Title: Itch (E3 ubiquitin-protein ligase), Rattus norvegicus

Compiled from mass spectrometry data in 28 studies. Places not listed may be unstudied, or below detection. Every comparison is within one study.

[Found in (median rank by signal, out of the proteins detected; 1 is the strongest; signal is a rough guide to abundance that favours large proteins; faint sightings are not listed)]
liver — #1500 of 4600 (3 studies, 1400 to 4100)
spinal cord — #2800 of 6700 (2 studies, 1600 to 4100)
frontal cortex — #2700 of 5800 (2 studies, 2400 to 3000)
heart primordium — #3300 of 7200 (1 study)
NR8383 cells — #3000 of 6000 (1 study)
cerebral cortex — #2500 of 3900 (1 study)
primitive heart tube — #3400 of 7100 (1 study)
glomerulus — #3200 of 6200 (1 study)
prostate — #2600 of 3900 (1 study)
submandibular gland — #2800 of 4700 (1 study)
cerebellar white matter — #2900 of 4900 (1 study)
cerebellum molecular layer — #3000 of 5100 (1 study)
hippocampus — #3200 of 5600 (5 studies, 980 to 3700)
INS-1E cells — #4400 of 10000 (1 study)
cardiomyocytes — #3300 of 5500 (1 study)
cultured neuronal cells — #3800 of 6300 (1 study)
kidney — #4200 of 7600 (2 studies, 3800 to 4600)
nucleus accumbens — #3800 of 5900 (2 studies, 3000 to 4600)
heart — #4200 of 6700 (1 study)
bone marrow mesenchymal stromal cells — #4400 of 7300 (1 study)
kidney tubules — #4100 of 5900 (1 study)
neurointermediate lobe of pituitary — #5200 of 7800 (1 study)

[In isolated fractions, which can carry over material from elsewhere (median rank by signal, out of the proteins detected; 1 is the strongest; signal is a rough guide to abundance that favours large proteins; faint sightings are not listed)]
INS-1E cells, nucleus — #2200 of 9300 (1 study)

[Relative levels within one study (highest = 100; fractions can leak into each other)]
fractions of INS-1E cells: nucleus 100, whole 30, membranes 30, cytoplasm 26

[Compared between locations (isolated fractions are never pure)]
nucleus vs total lysate [Rattus norvegicus INS-1E cells]: 3.1-fold higher (n=3)